ADP-ribosylation factor-binding protein GGA2 (I79_023780), Cricetulus griseus [G3IIV2]

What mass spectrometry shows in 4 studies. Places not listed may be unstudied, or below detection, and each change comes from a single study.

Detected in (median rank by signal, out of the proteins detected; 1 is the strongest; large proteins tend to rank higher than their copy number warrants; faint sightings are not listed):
- CHO cells; rank 580 of 1200 (1 study)
- CHO-K1 cells; rank 1200 of 4400 (3 studies, 430 to 2600)
- CHO-K1GS cells; rank 2500 of 4700 (1 study)

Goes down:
- concentrated feed (hyperosmolality) vs control medium addition, day 8 [CHO DP-12 cells in fed-batch suspension culture, day 8]: 3× (n=4)